# PRPF8 (Pre-mRNA processing factor 8) in Gallus gallus [A0A8V1ACE0]

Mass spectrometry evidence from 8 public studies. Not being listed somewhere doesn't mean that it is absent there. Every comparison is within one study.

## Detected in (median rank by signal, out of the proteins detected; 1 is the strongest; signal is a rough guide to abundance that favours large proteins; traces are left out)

bursa of Fabricius (Gallus gallus with Reticuloendotheliosis virus) | rank 24 of 5600 (1 study)
DT40 cells | rank 250 of 5100 (2 studies, 170 to 330)
chondrogenic micromass culture | rank 490 of 5900 (1 study)
midbrain | rank 500 of 5800 (1 study)
embryonic fibroblasts | rank 380 of 2300 (1 study)
liver | rank 1200 of 5300 (1 study)
brain | rank 1400 of 6300 (1 study)

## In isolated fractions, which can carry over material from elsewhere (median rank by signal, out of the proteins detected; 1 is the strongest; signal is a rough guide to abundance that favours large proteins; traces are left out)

DT40 cells, chromatin | rank 100 of 4200 (1 study)